== CHLRE_06g258733v5 2-isopropylmalate synthase in Chlamydomonas reinhardtii ==

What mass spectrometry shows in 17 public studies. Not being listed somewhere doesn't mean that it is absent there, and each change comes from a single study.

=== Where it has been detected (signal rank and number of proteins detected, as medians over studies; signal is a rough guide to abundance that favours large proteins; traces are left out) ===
* cultured cells	rank 510 of 2300 (15 studies, middle half 330 to 610)

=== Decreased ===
* very low CO2 (24 h) vs high CO2, in wild type, in Chlamydomonas reinhardtii CC-4349 cells grown photoautotrophically: 1.6-fold (n=6)

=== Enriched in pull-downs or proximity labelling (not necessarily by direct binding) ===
* HA-tagged uS3 pull-down (chloramphenicol) vs wild-type untagged control pull-down, in anti-HA pull-downs from Chlamydomonas reinhardtii cells: 27-fold (n=3)
* uL5c-HA pull-down vs untagged control, both at 25 °C, in anti-HA pull-downs of plastid ribosomes (uL5c-HA) from Chlamydomonas reinhardtii CC-1690 cells vs anti-HA pull-downs from Chlamydomonas reinhardtii CC-1690 cells without HA-tagged protein: 12-fold (n=3)
* uL5c-HA pull-down vs untagged control, both after 15 min at 40 °C, in anti-HA pull-downs of plastid ribosomes (uL5c-HA) from Chlamydomonas reinhardtii CC-1690 cells vs anti-HA pull-downs from Chlamydomonas reinhardtii CC-1690 cells without HA-tagged protein: 12-fold (n=3)
* uL5c-HA pull-down vs untagged control, both after 180 min at 40 °C, in anti-HA pull-downs of plastid ribosomes (uL5c-HA) from Chlamydomonas reinhardtii CC-1690 cells vs anti-HA pull-downs from Chlamydomonas reinhardtii CC-1690 cells without HA-tagged protein: 72-fold (n=3)